== cdaR – Carbohydrate diacid regulator, Escherichia coli ==

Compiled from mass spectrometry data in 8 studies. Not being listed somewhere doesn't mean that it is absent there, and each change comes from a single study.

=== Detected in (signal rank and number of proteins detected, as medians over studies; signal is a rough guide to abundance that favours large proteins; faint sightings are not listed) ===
cultured cells — #1400 of 2400 (4 studies, 1300 to 1500)
cultured cells (Escherichia coli with Escherichia virus T7) — #1700 of 2700 (1 study)

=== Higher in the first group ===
Escherichia coli BW25113 cells grown in Mueller Hinton broth, exponential phase; tolC ybjP double deletion vs wild type, exponential phase: 1.6-fold (n=3)

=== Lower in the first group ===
Escherichia coli ATCC 25922 grown to early stationary phase in Mueller-Hinton broth; nitroxoline-resistant mutant M7 vs wild type: 1.7-fold (n=4)
Escherichia coli ATCC 25922 cells grown in LB to early stationary phase; corramycin (0.125x MIC) vs DMSO: 2.5-fold (n=4)

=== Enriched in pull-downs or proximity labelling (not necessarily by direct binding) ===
soluble lysate of Escherichia coli on Ni-NTA columns; Resc4 pull-down vs column without bait: quantified only in Resc4 bait (n=2)